White matter compared with cerebral cortex in post-mortem human brains without neurological disease [1-282 of 847]

White matter and cortex were laser-microdissected from fixed, paraffin-embedded autopsy brain tissue of people without neurological disease. Cortex (grey matter) holds neuronal cell bodies and synapses. White matter consists mainly of myelinated axons, oligodendrocytes and astrocytes.

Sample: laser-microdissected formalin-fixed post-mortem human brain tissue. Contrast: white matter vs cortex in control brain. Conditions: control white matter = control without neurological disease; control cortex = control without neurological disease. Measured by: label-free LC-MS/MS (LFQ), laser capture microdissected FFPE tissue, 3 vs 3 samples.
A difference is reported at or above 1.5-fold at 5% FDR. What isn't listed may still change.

Of 2530 proteins tested, 396 were higher and 451 lower in “control white matter” than in “control cortex”.

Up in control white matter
Gene name,Protein id,Description,Fold
LIPE,Q05469,Hormone-sensitive lipase,130-fold
PLIN3,O60664,Perilipin-3,63-fold
ASPA,P45381,Aspartoacylase,42-fold
CYB5R2,Q6BCY4,NADH-cytochrome b5 reductase 2,36-fold
TNC,P24821,Tenascin,31-fold
AQP1,P29972,Aquaporin-1,30-fold
CDC42EP1,Q00587,Cdc42 effector protein 1,25-fold
HIP1,O00291,Huntingtin-interacting protein 1,22-fold
FLNC,Q14315,Filamin-C,22-fold
PMP2,P02689,Myelin P2 protein,22-fold
MVP,Q14764,Major vault protein,21-fold
BCAS1,O75363,Breast carcinoma-amplified sequence 1,21-fold
ANLN,Q9NQW6,Anillin,20-fold
MYO1D,O94832,Unconventional myosin-Id,18-fold
SRGAP3,O43295,SLIT-ROBO Rho GTPase-activating protein 3,18-fold
MOBP,Q13875,Myelin-associated oligodendrocyte basic protein,18-fold
ERMN,Q8TAM6,Ermin,17-fold
SEPTIN10,Q9P0V9,Septin-10,17-fold
ENPP6,Q6UWR7,Glycerophosphocholine cholinephosphodiesterase ENPP6,16-fold
COL1A2,P08123,Collagen alpha-2(I) chain,15-fold
GLTP,Q9NZD2,Glycolipid transfer protein,15-fold
CARNS1,A5YM72,Carnosine synthase 1,15-fold
LGI3,Q8N145,Leucine-rich repeat LGI family member 3,15-fold
PLEKHB1,Q9UF11,Pleckstrin homology domain-containing family B member 1,14-fold
CLIC4,Q9Y696,Chloride intracellular channel protein 4,13-fold
CPM,P14384,Carboxypeptidase M,12-fold
GLIPR2,Q9H4G4,Golgi-associated plant pathogenesis-related protein 1,12-fold
FLNB,O75369,Filamin-B,12-fold
S100A6,P06703,Protein S100-A6,12-fold
GFAP,P14136,Glial fibrillary acidic protein,11-fold
HAPLN2,Q9GZV7,Hyaluronan and proteoglycan link protein 2,11-fold
CLDN11,O75508,Claudin-11,11-fold
SLC44A1,Q8WWI5,Choline transporter-like protein 1,11-fold
CD9,P21926,CD9 antigen,11-fold
PPP1R14A,Q96A00,Protein phosphatase 1 regulatory subunit 14A,10-fold
CNP,P09543,"2',3'-cyclic-nucleotide 3'-phosphodiesterase",10-fold
RHOG,P84095,Rho-related GTP-binding protein RhoG,9.7-fold
MBP,P02686,Myelin basic protein,9.5-fold
PLP1,P60201,Myelin proteolipid protein,9.4-fold
HDAC11,Q96DB2,Histone deacetylase 11,9.1-fold
FOLH1/FOLH1B,Q04609,Glutamate carboxypeptidase 2,9.1-fold
MAG,P20916,Myelin-associated glycoprotein,9-fold
CRYAB,P02511,Alpha-crystallin B chain,8.8-fold
SIRT2,Q8IXJ6,NAD-dependent protein deacetylase sirtuin-2,8.8-fold
NUMA1,Q14980,Nuclear mitotic apparatus protein 1,8.7-fold
HSPA2,P54652,Heat shock-related 70 kDa protein 2,8.6-fold
TJP2,Q9UDY2,Tight junction protein 2,8.6-fold
MYH14,Q7Z406,Myosin-14,8.4-fold
RSPH4A,Q5TD94,Radial spoke head protein 4 homolog A,7.8-fold
OPALIN,Q96PE5,Opalin,7.7-fold
ADAM10,O14672,Disintegrin and metalloproteinase domain-containing protein 10,7.2-fold
JAM3,Q9BX67,Junctional adhesion molecule C,7.1-fold
VCAN,P13611,Versican core protein,6.8-fold
MOG,Q16653,Myelin-oligodendrocyte glycoprotein,6.8-fold
COL1A1,P02452,Collagen alpha-1(I) chain,6.6-fold
APOD,P05090,Apolipoprotein D,6.5-fold
ACAN,P16112,Aggrecan core protein,6.5-fold
FMNL2,Q96PY5,Formin-like protein 2,6.5-fold
MARCKSL1,P49006,MARCKS-related protein,6.5-fold
TPPP3,Q9BW30,Tubulin polymerization-promoting protein family member 3,6.2-fold
CFL2,Q9Y281,Cofilin-2,6.1-fold
PLLP,Q9Y342,Plasmolipin,5.9-fold
GSN,P06396,Gelsolin,5.9-fold
H1-5,P16401,Histone H1.5,5.9-fold
TAX1BP3,O14907,Tax1-binding protein 3,5.9-fold
PALLD,Q8WX93,Palladin,5.8-fold
CSRP1,P21291,Cysteine and glycine-rich protein 1,5.7-fold
MTMR10,Q9NXD2,Myotubularin-related protein 10,5.7-fold
GPD1,P21695,"Glycerol-3-phosphate dehydrogenase [NAD(+)], cytoplasmic",5.7-fold
RAP1A,P62834,Ras-related protein Rap-1A,5.7-fold
NINJ2,Q9NZG7,Ninjurin-2,5.7-fold
DAAM2,Q86T65,Disheveled-associated activator of morphogenesis 2,5.6-fold
PLXNB1,O43157,Plexin-B1,5.6-fold
NEFH,P12036,Neurofilament heavy polypeptide,5.5-fold
CPQ,Q9Y646,Carboxypeptidase Q,5.4-fold
LLGL1,Q15334,Lethal(2) giant larvae protein homolog 1,5.4-fold
PADI2,Q9Y2J8,Protein-arginine deiminase type-2,5.4-fold
PLCL1,Q15111,Inactive phospholipase C-like protein 1,5.2-fold
QKI,Q96PU8,KH domain-containing RNA-binding protein QKI,5.2-fold
SEPTIN4,O43236,Septin-4,5.1-fold
STXBP6,Q8NFX7,Syntaxin-binding protein 6,5.1-fold
HDGF,P51858,Hepatoma-derived growth factor,5.1-fold
RP2,O75695,Protein XRP2,4.9-fold
CPPED1,Q9BRF8,Serine/threonine-protein phosphatase CPPED1,4.8-fold
RDX,P35241,Radixin,4.8-fold
CHMP4A,Q9BY43,Charged multivesicular body protein 4a,4.8-fold
FGF1,P05230,Fibroblast growth factor 1,4.7-fold
YES1,P07947,Tyrosine-protein kinase Yes,4.7-fold
PIP4K2A,P48426,Phosphatidylinositol 5-phosphate 4-kinase type-2 alpha,4.6-fold
INF2,Q27J81,Inverted formin-2,4.6-fold
EPB41L2,O43491,Band 4.1-like protein 2,4.5-fold
LMNA,P02545,Prelamin-A/C,4.5-fold
LGALS3BP,Q08380,Galectin-3-binding protein,4.5-fold
VAMP3,Q15836,Vesicle-associated membrane protein 3,4.5-fold
H1-4,P10412,Histone H1.4,4.5-fold
MPST,P25325,3-mercaptopyruvate sulfurtransferase,4.5-fold
GNG10,P50151,Guanine nucleotide-binding protein G(I)/G(S)/G(O) subunit gamma-10,4.5-fold
CA2,P00918,Carbonic anhydrase 2,4.5-fold
OMG,P23515,Oligodendrocyte-myelin glycoprotein,4.4-fold
TF,P02787,Serotransferrin,4.4-fold
PTGDS,P41222,Prostaglandin-H2 D-isomerase,4.3-fold
PHGDH,O43175,D-3-phosphoglycerate dehydrogenase,4.3-fold
CNTN2,Q02246,Contactin-2,4.3-fold
ANXA1,P04083,Annexin A1,4.3-fold
HMGN2/HMGN3,P05204,Non-histone chromosomal protein HMG-17,4.3-fold
CBR1,P16152,Carbonyl reductase [NADPH] 1,4.3-fold
DDAH2,O95865,Putative hydrolase DDAH2,4.1-fold
ITGA2,P17301,Integrin alpha-2,4-fold
CD81,P60033,CD81 antigen,4-fold
ITGB1,P05556,Integrin beta-1,4-fold
FTH1,P02794,Ferritin heavy chain,4-fold
IQGAP1,P46940,Ras GTPase-activating-like protein IQGAP1,4-fold
HMGB2,P26583,High mobility group protein B2,3.9-fold
CADM4,Q8NFZ8,Cell adhesion molecule 4,3.9-fold
STXBP3,O00186,Syntaxin-binding protein 3,3.8-fold
C1orf198,Q9H425,Uncharacterized protein C1orf198,3.8-fold
ITGB4,P16144,Integrin beta-4,3.8-fold
ARHGDIB,P52566,Rho GDP-dissociation inhibitor 2,3.8-fold
LAMP2,P13473,Lysosome-associated membrane glycoprotein 2,3.7-fold
SERPINB1,P30740,Leukocyte elastase inhibitor,3.7-fold
AMER2,Q8N7J2,APC membrane recruitment protein 2,3.7-fold
NUDT5,Q9UKK9,ADP-sugar pyrophosphatase,3.7-fold
SHTN1,A0MZ66,Shootin-1,3.7-fold

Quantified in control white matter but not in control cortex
Gene name,Protein id,Description,Replicates detected
PLAAT3,P53816,Phospholipase A and acyltransferase 3,3/3
EFEMP1,Q12805,EGF-containing fibulin-like extracellular matrix protein 1,3/3
DOCK5,Q9H7D0,Dedicator of cytokinesis protein 5,3/3
KLK6,Q92876,Kallikrein-6,3/3
CC2D1B,Q5T0F9,Coiled-coil and C2 domain-containing protein 1B,3/3
SYNGR2,O43760,Synaptogyrin-2,3/3
FUBP3,Q96I24,Far upstream element-binding protein 3,3/3
FAM107B,Q9H098,Protein FAM107B,3/3
PHLDA3,Q9Y5J5,Pleckstrin homology-like domain family A member 3,3/3
RTKN,Q9BST9,Rhotekin,3/3
LYZ,P61626,Lysozyme C,3/3

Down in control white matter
Symbol,Protein id,Protein,Fold
SLC12A5,Q9H2X9,Solute carrier family 12 member 5,330-fold
SYNGAP1,Q96PV0,Ras/Rap GTPase-activating protein SynGAP,310-fold
SV2A,Q7L0J3,Synaptic vesicle glycoprotein 2A,280-fold
ICAM5,Q9UMF0,Intercellular adhesion molecule 5,180-fold
RPH3A,Q9Y2J0,Rabphilin-3A,120-fold
SYNPO,Q8N3V7,Synaptopodin,110-fold
BSN,Q9UPA5,Protein bassoon,110-fold
SLC17A7,Q9P2U7,Vesicular glutamate transporter 1,94-fold
HOMER1,Q86YM7,Homer protein homolog 1,54-fold
GABRA1,P14867,Gamma-aminobutyric acid receptor subunit alpha-1,45-fold
ATCAY,Q86WG3,Caytaxin,44-fold
ACTR3B,Q9P1U1,Actin-related protein 3B,39-fold
ACTN2,P35609,Alpha-actinin-2,37-fold
ATP6V0D1,P61421,V-type proton ATPase subunit d 1,34-fold
SGIP1,Q9BQI5,SH3-containing GRB2-like protein 3-interacting protein 1,32-fold
RAB3D,O95716,Ras-related protein Rab-3D,26-fold
DLG4,P78352,Disks large homolog 4,23-fold
AJM1,C9J069,Apical junction component 1 homolog,23-fold
ATP2B3,Q16720,Plasma membrane calcium-transporting ATPase 3,23-fold
GRIA2,P42262,Glutamate receptor 2,23-fold
SYT1,P21579,Synaptotagmin-1,23-fold
NPTX1,Q15818,Neuronal pentraxin-1,22-fold
ATP6V0A1,Q93050,V-type proton ATPase 116 kDa subunit a 1,21-fold
SYP,P08247,Synaptophysin,21-fold
SYNGR3,O43761,Synaptogyrin-3,17-fold
SLC1A4,P43007,Neutral amino acid transporter A,16-fold
TTC7B,Q86TV6,Tetratricopeptide repeat protein 7B,15-fold
ARFGAP1,Q8N6T3,ADP-ribosylation factor GTPase-activating protein 1,15-fold
GRIN1,Q05586,"Glutamate receptor ionotropic, NMDA 1",15-fold
SV2B,Q7L1I2,Synaptic vesicle glycoprotein 2B,15-fold
KCTD16,Q68DU8,BTB/POZ domain-containing protein KCTD16,15-fold
L1CAM,P32004,Neural cell adhesion molecule L1,15-fold
G3BP2,Q9UN86,Ras GTPase-activating protein-binding protein 2,14-fold
GRK2,P25098,Beta-adrenergic receptor kinase 1,14-fold
SYN2,Q92777,Synapsin-2,14-fold
SYNGR1,O43759,Synaptogyrin-1,13-fold
RAB3C,Q96E17,Ras-related protein Rab-3C,12-fold
SCN2A,Q99250,Sodium channel protein type 2 subunit alpha,12-fold
PI4KA,P42356,Phosphatidylinositol 4-kinase alpha,12-fold
GABBR1,Q9UBS5,Gamma-aminobutyric acid type B receptor subunit 1,12-fold
TPRG1L,Q5T0D9,Tumor protein p63-regulated gene 1-like protein,11-fold
OGDHL,Q9ULD0,"2-oxoglutarate dehydrogenase-like, mitochondrial",11-fold
MFN2,O95140,Mitofusin-2,11-fold
VGF,O15240,Neurosecretory protein VGF,11-fold
PSD3,Q9NYI0,PH and SEC7 domain-containing protein 3,11-fold
SYN3,O14994,Synapsin-3,11-fold
MADD,Q8WXG6,MAP kinase-activating death domain protein,10-fold
KIAA0513,O60268,Uncharacterized protein KIAA0513,10-fold
DLGAP1,O14490,Disks large-associated protein 1,10-fold
CPLX2,Q6PUV4,Complexin-2,10-fold
PLXNA4,Q9HCM2,Plexin-A4,9.1-fold
ATP2B1,P20020,Plasma membrane calcium-transporting ATPase 1,9.1-fold
ATP5PF,P18859,"ATP synthase peripheral stalk subunit F6, mitochondrial",9-fold
EPHA4,P54764,Ephrin type-A receptor 4,8.8-fold
FARSA,Q9Y285,Phenylalanine--tRNA ligase alpha subunit,8.7-fold
GGT7,Q9UJ14,Glutathione hydrolase 7,8.7-fold
RAB3A,P20336,Ras-related protein Rab-3A,8.6-fold
DNAJC5,Q9H3Z4,DnaJ homolog subfamily C member 5,8.6-fold
CAMKV,Q8NCB2,CaM kinase-like vesicle-associated protein,8.4-fold
FBXO41,Q8TF61,F-box only protein 41,8.1-fold
RYR2,Q92736,Ryanodine receptor 2,8-fold
SLC1A2,P43004,Excitatory amino acid transporter 2,8-fold
AVL9,Q8NBF6,Late secretory pathway protein AVL9 homolog,7.7-fold
SARS2,Q9NP81,"Serine--tRNA ligase, mitochondrial",7.7-fold
SYN1,P17600,Synapsin-1,7.3-fold
MGLL,Q99685,Monoglyceride lipase,7.3-fold
VAMP2,P63027,Vesicle-associated membrane protein 2,7.2-fold
IGSF21,Q96ID5,Immunoglobulin superfamily member 21,7.1-fold
SEPTIN6,Q14141,Septin-6,7.1-fold
CRACDL,Q6NV74,CRACD-like protein,6.8-fold
MAP2,P11137,Microtubule-associated protein 2,6.8-fold
CADM1,Q9BY67,Cell adhesion molecule 1,6.8-fold
RCN2,Q14257,Reticulocalbin-2,6.7-fold
PLXNA1,Q9UIW2,Plexin-A1,6.7-fold
ATP8A1,Q9Y2Q0,Phospholipid-transporting ATPase IA,6.7-fold
TOMM22,Q9NS69,Mitochondrial import receptor subunit TOM22 homolog,6.6-fold
NT5DC3,Q86UY8,5'-nucleotidase domain-containing protein 3,6.6-fold
CASKIN1,Q8WXD9,Caskin-1,6.5-fold
PALS2,Q9NZW5,Protein PALS2,6.5-fold
DGKQ,P52824,Diacylglycerol kinase theta,6.3-fold
DMXL2,Q8TDJ6,DmX-like protein 2,6.3-fold
CADPS,Q9ULU8,Calcium-dependent secretion activator 1,6.2-fold
VAT1L,Q9HCJ6,Synaptic vesicle membrane protein VAT-1 homolog-like,6-fold
PDE2A,O00408,"cGMP-dependent 3',5'-cyclic phosphodiesterase",5.9-fold
PCSK1N,Q9UHG2,ProSAAS,5.8-fold
IARS2,Q9NSE4,"Isoleucine--tRNA ligase, mitochondrial",5.7-fold
RGS7,P49802,Regulator of G-protein signaling 7,5.6-fold
HTRA2,O43464,"Serine protease HTRA2, mitochondrial",5.6-fold
WDR7,Q9Y4E6,WD repeat-containing protein 7,5.5-fold
GRM2,Q14416,Metabotropic glutamate receptor 2,5.3-fold
SEC23A,Q15436,Protein transport protein Sec23A,5.3-fold
SCG2,P13521,Secretogranin-2,5.2-fold
DPP10,Q8N608,Inactive dipeptidyl peptidase 10,5-fold
CHCHD6,Q9BRQ6,MICOS complex subunit MIC25,4.9-fold
TMEM126A,Q9H061,Transmembrane protein 126A,4.9-fold
NRXN1,Q9ULB1,Neurexin-1,4.9-fold
ABLIM2,Q6H8Q1,Actin-binding LIM protein 2,4.8-fold
COX7A2L,O14548,"Cytochrome c oxidase subunit 7A2-like, mitochondrial",4.6-fold
ROGDI,Q9GZN7,Protein rogdi homolog,4.6-fold
OGT,O15294,UDP-N-acetylglucosamine--peptide N-acetylglucosaminyltransferase 110 kDa subunit,4.6-fold
DLG2,Q15700,Disks large homolog 2,4.5-fold
SLC8A1,P32418,Sodium/calcium exchanger 1,4.5-fold
FAHD1,Q6P587,"Oxaloacetate tautomerase FAHD1, mitochondrial",4.3-fold
EFR3B,Q9Y2G0,Protein EFR3 homolog B,4.3-fold
GRIA3,P42263,Glutamate receptor 3,4.3-fold
DBT,P11182,"Lipoamide acyltransferase component of branched-chain alpha-keto acid dehydrogenase complex, mitochondrial",4.2-fold
RELCH,Q9P260,RAB11-binding protein RELCH,4.2-fold
NPTN,Q9Y639,Neuroplastin,4.2-fold
GJA1,P17302,Gap junction alpha-1 protein,4.2-fold
SLC4A4,Q9Y6R1,Electrogenic sodium bicarbonate cotransporter 1,4.1-fold
NUMBL,Q9Y6R0,Numb-like protein,4.1-fold
MCU,Q8NE86,"Calcium uniporter protein, mitochondrial",4.1-fold
ITSN1,Q15811,Intersectin-1,4-fold
GNB5,O14775,Guanine nucleotide-binding protein subunit beta-5,3.9-fold
NDUFA4,O00483,Cytochrome c oxidase subunit NDUFA4,3.9-fold
OLFM1,Q99784,Noelin,3.9-fold
FARSB,Q9NSD9,Phenylalanine--tRNA ligase beta subunit,3.8-fold
BAIAP2,Q9UQB8,BAR/IMD domain-containing adapter protein 2,3.8-fold
AGAP2,Q99490,"Arf-GAP with GTPase, ANK repeat and PH domain-containing protein 2",3.8-fold
LETM1,O95202,Mitochondrial proton/calcium exchanger protein,3.8-fold
SYT7,O43581,Synaptotagmin-7,3.8-fold
GAP43,P17677,Neuromodulin,3.8-fold
ATP5IF1,Q9UII2,"ATPase inhibitor, mitochondrial",3.8-fold
ME3,Q16798,"NADP-dependent malic enzyme, mitochondrial",3.8-fold

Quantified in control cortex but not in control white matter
Gene name,Accession,Name,Replicates detected
DLGAP3,O95886,Disks large-associated protein 3,3/3
GABRB2,P47870,Gamma-aminobutyric acid receptor subunit beta-2,3/3
CCK,P06307,Cholecystokinin,3/3
LYRM4,Q9HD34,LYR motif-containing protein 4,3/3
GABBR2,O75899,Gamma-aminobutyric acid type B receptor subunit 2,3/3
NPTX2,P47972,Neuronal pentraxin-2,3/3
RAB27B,O00194,Ras-related protein Rab-27B,3/3
SLC4A10,Q6U841,Sodium-driven chloride bicarbonate exchanger,3/3
IQSEC2,Q5JU85,IQ motif and SEC7 domain-containing protein 2,3/3
GABRB3,P28472,Gamma-aminobutyric acid receptor subunit beta-3,3/3
CACNG8,Q8WXS5,Voltage-dependent calcium channel gamma-8 subunit,3/3
SLC25A46,Q96AG3,Mitochondrial outer membrane protein SLC25A46,3/3
DGKB,Q9Y6T7,Diacylglycerol kinase beta,3/3
GUCY1A2,P33402,Guanylate cyclase soluble subunit alpha-2,3/3
SYNPR,Q8TBG9,Synaptoporin,3/3
VAMP1,P23763,Vesicle-associated membrane protein 1,3/3
GABRB1,P18505,Gamma-aminobutyric acid receptor subunit beta-1,3/3
LYSMD1,Q96S90,LysM and putative peptidoglycan-binding domain-containing protein 1,3/3
MACROD1,Q9BQ69,ADP-ribose glycohydrolase MACROD1,3/3
LRRC73,Q5JTD7,Leucine-rich repeat-containing protein 73,3/3
SHISA7,A6NL88,Protein shisa-7,3/3
CYB5B,O43169,Cytochrome b5 type B,3/3
GRM5,P41594,Metabotropic glutamate receptor 5,3/3
NLGN2,Q8NFZ4,Neuroligin-2,3/3

Synaptic and neuronal proteins, including KCC2, SynGAP, SV2A, VGLUT1, PSD-95 and glutamate and GABA receptor subunits, are far lower in white matter. Myelin and oligodendrocyte proteins such as PMP2, MOBP, ermin, ENPP6, BCAS1 and aspartoacylase are higher. Both regions come from the same brains.